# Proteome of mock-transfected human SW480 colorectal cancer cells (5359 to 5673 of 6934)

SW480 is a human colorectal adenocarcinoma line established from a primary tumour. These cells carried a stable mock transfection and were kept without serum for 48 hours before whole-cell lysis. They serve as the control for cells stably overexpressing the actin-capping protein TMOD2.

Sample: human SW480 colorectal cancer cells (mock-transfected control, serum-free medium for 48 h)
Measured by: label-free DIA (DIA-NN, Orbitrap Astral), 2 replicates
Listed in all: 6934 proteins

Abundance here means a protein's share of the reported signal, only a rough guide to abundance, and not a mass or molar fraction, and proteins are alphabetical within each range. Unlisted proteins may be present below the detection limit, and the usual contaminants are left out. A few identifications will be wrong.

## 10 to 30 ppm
Adenylosuccinate synthetase isozyme 1 (ADSS1) [Q8N142]
Apolipoprotein L2 (APOL2) [Q9BQE5]
Rho GTPase-activating protein 11A (ARHGAP11A) [Q6P4F7]
AT-rich interactive domain-containing protein 4A (ARID4A) [P29374]
Cell death regulator Aven (AVEN) [Q9NQS1]
Uncharacterized protein C19orf47 (C19orf47) [Q8N9M1]
Uncharacterized protein C1orf226 (C1orf226) [A1L170]
Uncharacterized protein C8orf76 (C8orf76) [Q96K31]
Guanine nucleotide exchange factor C9orf72 (C9orf72) [Q96LT7]
Coiled-coil domain-containing protein 87 (CCDC87) [Q9NVE4]
M-phase inducer phosphatase 2 (CDC25B) [P30305]
Cell division cycle-associated protein 3 (CDCA3) [Q99618]
Cadherin-13 (CDH13) [P55290]
Ceramide synthase 2 (CERS2) [Q96G23]
Cip1-interacting zinc finger protein (CIZ1) [Q9ULV3]
Carboxymethylenebutenolidase homolog (CMBL) [Q96DG6]
CCR4-NOT transcription complex subunit 6 (CNOT6) [Q9ULM6]
COMM domain-containing protein 3 (COMMD3) [Q9UBI1]
Coronin-2A (CORO2A) [Q92828]
Cathepsin S (CTSS) [P25774]
DENN domain-containing protein 2D (DENND2D) [Q9H6A0]
Desmocollin-2 (DSC2) [Q02487]
E3 ubiquitin-protein ligase DTX3L (DTX3L) [Q8TDB6]
Epsin-2 (EPN2) [O95208]
F-box only protein 4 (FBXO4) [Q9UKT5]
FYVE, RhoGEF and PH domain-containing protein 4 (FGD4) [Q96M96]
Folliculin (FLCN) [Q8NFG4]
Furin (FURIN) [P09958]
Transcriptional activator GLI3 (GLI3) [P10071]
Golgi-associated plant pathogenesis-related protein 1 (GLIPR2) [Q9H4G4]
General transcription factor II-I repeat domain-containing protein 1 (GTF2IRD1) [Q9UHL9]
HAUS augmin-like complex subunit 1 (HAUS1) [Q96CS2]
HAUS augmin-like complex subunit 3 (HAUS3) [Q68CZ6]
HEAT repeat-containing protein 5A (HEATR5A) [Q86XA9]
Heme-binding protein 2 (HEBP2) [Q9Y5Z4]
BLOC-2 complex member HPS3 (HPS3) [Q969F9]
KICSTOR complex protein ITFG2 (ITFG2) [Q969R8]
Integral membrane protein 2C (ITM2C) [Q9NQX7]
KAT8 regulatory NSL complex subunit 3 (KANSL3) [Q9P2N6]
Kinesin-like protein KIF18A (KIF18A) [Q8NI77]
Histone-lysine N-methyltransferase 2D (KMT2D) [O14686]
Laminin subunit gamma-1 (LAMC1) [P11047]
DNA ligase 4 (LIG4) [P49917]
Leucine zipper putative tumor suppressor 2 (LZTS2) [Q9BRK4]
Transcription factor MafF (MAFF) [Q9ULX9]
Melanoma-associated antigen D1 (MAGED1) [Q9Y5V3]
Membrane-associated guanylate kinase, WW and PDZ domain-containing protein 1 (MAGI1) [Q96QZ7]
Mitogen-activated protein kinase kinase kinase 4 (MAP3K4) [Q9Y6R4]
Calcium uniporter regulatory subunit MCUb, mitochondrial (MCUB) [Q9NWR8]
Mediator of RNA polymerase II transcription subunit 13 (MED13) [Q9UHV7]
Mitofusin-1 (MFN1) [Q8IWA4]
Mitochondrial pyruvate carrier 2 (MPC2) [O95563]
Small ribosomal subunit protein uS3m (MRPS24) [Q96EL2]
Mitochondrial peptide methionine sulfoxide reductase (MSRA) [Q9UJ68]
NEDD4-binding protein 1 (N4BP1) [O75113]
Beta-soluble NSF attachment protein (NAPB) [Q9H115]
NF-X1-type zinc finger protein NFXL1 (NFXL1) [Q6ZNB6]
GATOR1 complex protein NPRL2 (NPRL2) [Q8WTW4]
Endonuclease III-like protein 1 (NTHL1) [P78549]
Cytosolic Fe-S cluster assembly factor NUBP1 (NUBP1) [P53384]
Oxysterol-binding protein-related protein 5 (OSBPL5) [Q9H0X9]
Poly [ADP-ribose] polymerase 2 (PARP2) [Q9UGN5]
3',5'-cyclic-AMP phosphodiesterase 4D (PDE4D) [Q08499]
PHD finger protein 12 (PHF12) [Q96QT6]
DNA-directed RNA polymerases I, II, and III subunit RPABC1 (POLR2E) [P19388]
POU domain, class 2, transcription factor 1 (POU2F1) [P14859]
Proline-rich protein PRCC (PRCC) [Q92733]
Peroxiredoxin-like 2A (PRXL2A) [Q9BRX8]
Receptor-type tyrosine-protein phosphatase F (PTPRF) [P10586]
Pumilio homolog 2 (PUM2) [Q8TB72]
Sulfhydryl oxidase 1 (QSOX1) [O00391]
Ras-related protein Rab-27A (RAB27A) [P51159]
Ribokinase (RBKS) [Q9H477]
Putative RNA polymerase II subunit B1 CTD phosphatase RPAP2 (RPAP2) [Q8IXW5]
AP-4 complex accessory subunit RUSC1 (RUSC1) [Q9BVN2]
Histone-lysine N-methyltransferase SETMAR (SETMAR) [Q53H47]
Seizure 6-like protein 2 (SEZ6L2) [Q6UXD5]
Sideroflexin-2 (SFXN2) [Q96NB2]
Solute carrier family 12 member 4 (SLC12A4) [Q9UP95]
Solute carrier family 35 member B1 (SLC35B1) [P78383]
SWI/SNF-related matrix-associated actin-dependent regulator of chromatin subfamily A containing DEAD/H box 1 (SMARCAD1) [Q9H4L7]
Nonsense-mediated mRNA decay factor SMG5 (SMG5) [Q9UPR3]
Suppressor of tumorigenicity 7 protein (ST7) [Q9NRC1]
Signal transducing adapter molecule 1 (STAM) [Q92783]
Syntaxin-10 (STX10) [O60499]
TBC1 domain family member 17 (TBC1D17) [Q9HA65]
Tubulin epsilon and delta complex protein 1 (TEDC1) [Q86SX3]
Transcription elongation factor, mitochondrial (TEFM) [Q96QE5]
Testis-expressed protein 2 (TEX2) [Q8IWB9]
Transforming growth factor-beta-induced protein ig-h3 (TGFBI) [Q15582]
Trimethylguanosine synthase (TGS1) [Q96RS0]
Transmembrane protein 65 (TMEM65) [Q6PI78]
Non-receptor tyrosine-protein kinase TNK1 (TNK1) [Q13470]
DNA topoisomerase 3-alpha (TOP3A) [Q13472]
E3 ubiquitin-protein ligase TRAF7 (TRAF7) [Q6Q0C0]
Trafficking protein particle complex subunit 8 (TRAPPC8) [Q9Y2L5]
Tripartite motif-containing protein 14 (TRIM14) [Q14142]
tRNA (adenine(58)-N(1))-methyltransferase catalytic subunit TRMT61A (TRMT61A) [Q96FX7]
Tuberin (TSC2) [P49815]
Tetratricopeptide repeat protein 17 (TTC17) [Q96AE7]
Ubiquilin-2 (UBQLN2) [Q9UHD9]
Ubiquitin carboxyl-terminal hydrolase 34 (USP34) [Q70CQ2]
Vacuolar protein sorting-associated protein 41 homolog (VPS41) [P49754]
WD repeat-containing protein 54 (WDR54) [Q9H977]
WD repeat-containing protein 89 (WDR89) [Q96FK6]
Protein YIPF1 (YIPF1) [Q9Y548]
Protein YIPF3 (YIPF3) [Q9GZM5]
Zinc finger and BTB domain-containing protein 21 (ZBTB21) [Q9ULJ3]
Zinc finger and BTB domain-containing protein 38 (ZBTB38) [Q8NAP3]
Zinc finger CCCH domain-containing protein 7A (ZC3H7A) [Q8IWR0]
Palmitoyltransferase ZDHHC17 (ZDHHC17) [Q8IUH5]
Zinc finger protein 385A (ZNF385A) [Q96PM9]
Zinc finger protein 629 (ZNF629) [Q9UEG4]
Zinc finger protein 768 (ZNF768) [Q9H5H4]
Zinc finger SWIM domain-containing protein 8 (ZSWIM8) [A7E2V4]

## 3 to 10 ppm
Alpha/beta hydrolase domain-containing protein 17C (ABHD17C) [Q6PCB6]
Ankyrin repeat and BTB/POZ domain-containing protein 2 (ABTB2) [Q8N961]
Short-chain specific acyl-CoA dehydrogenase, mitochondrial (ACADS) [P16219]
Peroxisomal acyl-coenzyme A oxidase 3 (ACOX3) [O15254]
Acyl-coenzyme A synthetase ACSM3, mitochondrial (ACSM3) [Q53FZ2]
Actin-related protein 3B (ACTR3B) [Q9P1U1]
Arf-GAP with dual PH domain-containing protein 1 (ADAP1) [O75689]
Androgen-induced gene 1 protein (AIG1) [Q9NVV5]
A-kinase anchor protein 13 (AKAP13) [Q12802]
Cytosolic 10-formyltetrahydrofolate dehydrogenase (ALDH1L1) [O75891]
Aldehyde dehydrogenase family 3 member B1 (ALDH3B1) [P43353]
Nucleic acid dioxygenase ALKBH1 (ALKBH1) [Q13686]
Alpha-ketoglutarate-dependent dioxygenase alkB homolog 7, mitochondrial (ALKBH7) [Q9BT30]
Nuclear protein AMMECR1 (AMMECR1) [Q9Y4X0]
Annexin A9 (ANXA9) [O76027]
Rho GTPase-activating protein 39 (ARHGAP39) [Q9C0H5]
AT-rich interactive domain-containing protein 4B (ARID4B) [Q4LE39]
Putative Polycomb group protein ASXL2 (ASXL2) [Q76L83]
ATPase family AAA domain-containing protein 2 (ATAD2) [Q6PL18]
Atrophin-1 (ATN1) [P54259]
Copper transport protein ATOX1 (ATOX1) [O00244]
Phospholipid-transporting ATPase IF (ATP11B) [Q9Y2G3]
Attractin (ATRN) [O75882]
BAG family molecular chaperone regulator 1 (BAG1) [Q99933]
Baculoviral IAP repeat-containing protein 5 (BIRC5) [O15392]
Transcription factor IIIB 90 kDa subunit (BRF1) [Q92994]
BTB/POZ domain-containing protein 10 (BTBD10) [Q9BSF8]
VWFA and cache domain-containing protein 1 (CACHD1) [Q5VU97]
Calmodulin-lysine N-methyltransferase (CAMKMT) [Q7Z624]
Caskin-2 (CASKIN2) [Q8WXE0]
Chromobox protein homolog 1 (CBX1) [P83916]
Coiled-coil domain-containing protein 77 (CCDC77) [Q9BR77]
Cerebral cavernous malformations 2 protein (CCM2) [Q9BSQ5]
Cyclin-Y-like protein 1 (CCNYL1) [Q8N7R7]
Chromodomain Y-like protein (CDYL) [Q9Y232]
Centrosome-associated protein CEP250 (CEP250) [Q9BV73]
Cyclin-dependent kinases regulatory subunit 2 (CKS2) [P33552]
Chloride intracellular channel protein 5 (CLIC5) [Q9NZA1]
Cap-specific mRNA (nucleoside-2'-O-)-methyltransferase 2 (CMTR2) [Q8IYT2]
Protein cereblon (CRBN) [Q96SW2]
CREB-regulated transcription coactivator 1 (CRTC1) [Q6UUV9]
Beta/gamma crystallin domain-containing protein 2 (CRYBG2) [Q8N1P7]
Cleavage stimulation factor subunit 2 tau variant (CSTF2T) [Q9H0L4]
CTTNBP2 N-terminal-like protein (CTTNBP2NL) [Q9P2B4]
CUE domain-containing protein 1 (CUEDC1) [Q9NWM3]
Cytochrome b5 reductase 4 (CYB5R4) [Q7L1T6]
D-2-hydroxyglutarate dehydrogenase, mitochondrial (D2HGDH) [Q8N465]
Disabled homolog 2-interacting protein (DAB2IP) [Q5VWQ8]
ATP-dependent RNA helicase DDX19B (DDX19B) [Q9UMR2]
DENN domain-containing protein 11 (DENND11) [A4D1U4]
D-glutamate cyclase, mitochondrial (DGLUCY) [Q7Z3D6]
DIS3-like exonuclease 1 (DIS3L) [Q8TF46]
Dematin (DMTN) [Q08495]
Dynamin-binding protein (DNMBP) [Q6XZF7]
tRNA-dihydrouridine(20a/20b) synthase [NAD(P)+]-like (DUS4L) [O95620]
Dynein light chain Tctex-type 3 (DYNLT3) [P51808]
Eukaryotic translation initiation factor 4E transporter (EIF4ENIF1) [Q9NRA8]
ETS-related transcription factor Elf-1 (ELF1) [P32519]
Elongator complex protein 5 (ELP5) [Q8TE02]
Endosome-associated-trafficking regulator 1 (ENTR1) [Q96C92]
Enhancer of polycomb homolog 1 (EPC1) [Q9H2F5]
Epidermal growth factor receptor kinase substrate 8-like protein 3 (EPS8L3) [Q8TE67]
Fanconi anemia core complex-associated protein 100 (FAAP100) [Q0VG06]
Protein NOXP20 (FAM114A1) [Q8IWE2]
F-box only protein 38 (FBXO38) [Q6PIJ6]
F-box/WD repeat-containing protein 11 (FBXW11) [Q9UKB1]
Formin-like protein 3 (FMNL3) [Q8IVF7]
Tyrosine-protein kinase Fyn (FYN) [P06241]
Polypeptide N-acetylgalactosaminyltransferase 1 (GALNT1) [Q10472]
Polypeptide N-acetylgalactosaminyltransferase 18 (GALNT18) [Q6P9A2]
Intron Large complex component GCFC2 (GCFC2) [P16383]
Dihydroxyacetone phosphate acyltransferase (GNPAT) [O15228]
GON-4-like protein (GON4L) [Q3T8J9]
Glycerol-3-phosphate acyltransferase 3 (GPAT3) [Q53EU6]
Growth factor receptor-bound protein 10 (GRB10) [Q13322]
Very-long-chain (3R)-3-hydroxyacyl-CoA dehydratase 2 (HACD2) [Q6Y1H2]
Probable E3 ubiquitin-protein ligase HERC6 (HERC6) [Q8IVU3]
Basement membrane-specific heparan sulfate proteoglycan core protein (HSPG2) [P98160]
ICOS ligand (ICOSLG) [O75144]
Intraflagellar transport protein 46 homolog (IFT46) [Q9NQC8]
Intraflagellar transport protein 56 (IFT56) [A0AVF1]
Intraflagellar transport protein 88 homolog (IFT88) [Q13099]
Interleukin-6 receptor subunit beta (IL6ST) [P40189]
Interferon-stimulated 20 kDa exonuclease-like 2 (ISG20L2) [Q9H9L3]
Inositol-trisphosphate 3-kinase B (ITPKB) [P27987]
Kelch repeat and BTB domain-containing protein 2 (KBTBD2) [Q8IY47]
Lysine-specific demethylase 5A (KDM5A) [P29375]
Dyslexia-associated protein KIAA0319-like protein (KIAA0319L) [Q8IZA0]
Putative monooxygenase p33MONOX (KIAA1191) [Q96A73]
Kinesin-associated protein 3 (KIFAP3) [Q92845]
Krueppel-like factor 16 (KLF16) [Q9BXK1]
Krueppel-like factor 5 (KLF5) [Q13887]
Importin subunit alpha-6 (KPNA5) [O15131]
Leukocyte receptor cluster member 8 (LENG8) [Q96PV6]
Lon protease homolog 2, peroxisomal (LONP2) [Q86WA8]
Low-density lipoprotein receptor-related protein 6 (LRP6) [O75581]
Mitotic spindle assembly checkpoint protein MAD2B (MAD2L2) [Q9UI95]
Beta-mannosidase (MANBA) [O00462]
Dual specificity mitogen-activated protein kinase kinase 7 (MAP2K7) [O14733]
Mitogen-activated protein kinase 9 (MAPK9) [P45984]
Acyl-coenzyme A thioesterase MBLAC2 (MBLAC2) [Q68D91]
MAPK regulated corepressor interacting protein 2 (MCRIP2) [Q9BUT9]
Mediator of DNA damage checkpoint protein 1 (MDC1) [Q14676]
Mediator of RNA polymerase II transcription subunit 22 (MED22) [Q15528]
Mediator of RNA polymerase II transcription subunit 30 (MED30) [Q96HR3]
E3 ubiquitin-protein ligase MIB1 (MIB1) [Q86YT6]
Mesoderm induction early response protein 1 (MIER1) [Q8N108]
Ubiquitin carboxyl-terminal hydrolase MINDY-1 (MINDY1) [Q8N5J2]
Ubiquitin carboxyl-terminal hydrolase MINDY-3 (MINDY3) [Q9H8M7]
Muskelin (MKLN1) [Q9UL63]
Meiotic nuclear division protein 1 homolog (MND1) [Q9BWT6]
Protein MON2 homolog (MON2) [Q7Z3U7]
rRNA methyltransferase 1, mitochondrial (MRM1) [Q6IN84]
rRNA methyltransferase 2, mitochondrial (MRM2) [Q9UI43]
Large ribosomal subunit protein uL23m (MRPL23) [Q16540]
Small ribosomal subunit protein uS17m (MRPS17) [Q9Y2R5]
Methenyltetrahydrofolate synthase domain-containing protein (MTHFSD) [Q2M296]
Metaxin-3 (MTX3) [Q5HYI7]
Nuclear receptor corepressor 2 (NCOR2) [Q9Y618]
Enhancer of filamentation 1 (NEDD9) [Q14511]
Serine/threonine-protein kinase Nek3 (NEK3) [P51956]
Nuclear receptor subfamily 2 group F member 6 (NR2F6) [P10588]
Ornithine transcarbamylase, mitochondrial (OTC) [P00480]
Endoplasmic reticulum protein SC65 (P3H4) [Q92791]
Protein mono-ADP-ribosyltransferase PARP10 (PARP10) [Q53GL7]
Protein mono-ADP-ribosyltransferase PARP14 (PARP14) [Q460N5]
Pre-B-cell leukemia transcription factor 2 (PBX2) [P40425]
Peroxisomal ATPase PEX6 (PEX6) [Q13608]
Phagosome assembly factor 1 (PHAF1) [Q9BSU1]
Pleckstrin homology-like domain family A member 3 (PHLDA3) [Q9Y5J5]
GPI ethanolamine phosphate transferase 3, catalytic subunit (PIGO) [Q8TEQ8]
Arginine/serine-rich protein PNISR (PNISR) [Q8TF01]
DNA-directed RNA polymerase I subunit RPA43 (POLR1F) [Q3B726]
Protein O-mannose kinase (POMK) [Q9H5K3]
Periostin (POSTN) [Q15063]
Serine/threonine-protein phosphatase 6 regulatory subunit 2 (PPP6R2) [O75170]
Protein kinase C zeta type (PRKCZ) [Q05513]
Protein arginine N-methyltransferase 9 (PRMT9) [Q6P2P2]
Pre-mRNA-splicing factor 18 (PRPF18) [Q99633]
Proline-rich protein 12 (PRR12) [Q9ULL5]
Exopolyphosphatase PRUNE1 (PRUNE1) [Q86TP1]
Proteasome subunit beta type-10 (PSMB10) [P40306]
Phosphatidylserine synthase 1 (PTDSS1) [P48651]
Receptor-type tyrosine-protein phosphatase alpha (PTPRA) [P18433]
Glutamine and serine-rich protein 1 (QSER1) [Q2KHR3]
Ral GTPase-activating protein subunit alpha-2 (RALGAPA2) [Q2PPJ7]
Retinoic acid receptor responder protein 1 (RARRES1) [P49788]
RB1-inducible coiled-coil protein 1 (RB1CC1) [Q8TDY2]
RCC1 domain-containing protein 1 (RCCD1) [A6NED2]
Retinol dehydrogenase 10 (RDH10) [Q8IZV5]
Riboflavin kinase (RFK) [Q969G6]
RAB7A-interacting MON1-CCZ1 complex subunit 1 (RIMOC1) [A6NDU8]
Retinoic acid receptor RXR-alpha (RXRA) [P19793]
SAC3 domain-containing protein 1 (SAC3D1) [A6NKF1]
Sterol regulatory element-binding protein cleavage-activating protein (SCAP) [Q12770]
Epimerase family protein SDR39U1 (SDR39U1) [Q9NRG7]
Vesicle transport protein SFT2C (SFT2D3) [Q587I9]
SH3 domain-binding glutamic acid-rich-like protein 2 (SH3BGRL2) [Q9UJC5]
Signal-induced proliferation-associated 1-like protein 3 (SIPA1L3) [O60292]
Long-chain fatty acid transport protein 3 (SLC27A3) [Q5K4L6]
Cationic amino acid transporter 2 (SLC7A2) [P52569]
E3 ubiquitin-protein ligase SMURF2 (SMURF2) [Q9HAU4]
Sorting nexin-11 (SNX11) [Q9Y5W9]
Sorbin and SH3 domain-containing protein 2 (SORBS2) [O94875]
Nuclear autoantigen Sp-100 (SP100) [P23497]
Spatacsin (SPG11) [Q96JI7]
Mitochondrial inner membrane m-AAA protease component paraplegin (SPG7) [Q9UQ90]
Sulfiredoxin-1 (SRXN1) [Q9BYN0]
Metalloreductase STEAP2 (STEAP2) [Q8NFT2]
Metalloreductase STEAP3 (STEAP3) [Q658P3]
Suppressor of fused homolog (SUFU) [Q9UMX1]
Surfeit locus protein 1 (SURF1) [Q15526]
Threonine aspartase 1 (TASP1) [Q9H6P5]
Transcription factor 20 (TCF20) [Q9UGU0]
T-complex protein 11-like protein 1 (TCP11L1) [Q9NUJ3]
Transcription factor E3 (TFE3) [P19532]
Transforming growth factor beta-1 proprotein (TGFB1) [P01137]
Mitochondrial import inner membrane translocase subunit Tim13 (TIMM13) [Q9Y5L4]
Metalloproteinase inhibitor 1 (TIMP1) [P01033]
Transmembrane protein 238 (TMEM238) [C9JI98]
Mechanosensitive cation channel TMEM63B (TMEM63B) [Q5T3F8]
Tumor necrosis factor ligand superfamily member 9 (TNFSF9) [P41273]
E3 ubiquitin-protein ligase Topors (TOPORS) [Q9NS56]
Trafficking protein particle complex subunit 10 (TRAPPC10) [P48553]
Tribbles homolog 1 (TRIB1) [Q96RU8]
Alpha-tocopherol transfer protein-like (TTPAL) [Q9BTX7]
Thioredoxin-like protein 4B (TXNL4B) [Q9NX01]
E3 ubiquitin-protein ligase E3D (UBE3D) [Q7Z6J8]
Ubiquitin-like protein 7 (UBL7) [Q96S82]
RING finger protein unkempt homolog (UNK) [Q9C0B0]
UDP-glucuronic acid decarboxylase 1 (UXS1) [Q8NBZ7]
Vacuolar protein sorting-associated protein 37A (VPS37A) [Q8NEZ2]
Vacuolar protein sorting-associated protein 54 (VPS54) [Q9P1Q0]
Y-box-binding protein 2 (YBX2) [Q9Y2T7]
Zinc finger and BTB domain-containing protein 11 (ZBTB11) [O95625]
Zinc finger C2HC domain-containing protein 1A (ZC2HC1A) [Q96GY0]
rRNA N(6)-adenosine-methyltransferase ZCCHC4 (ZCCHC4) [Q9H5U6]
Zinc finger MYM-type protein 4 (ZMYM4) [Q5VZL5]
Zinc finger protein 185 (ZNF185) [O15231]
Zinc finger protein 611 (ZNF611) [Q8N823]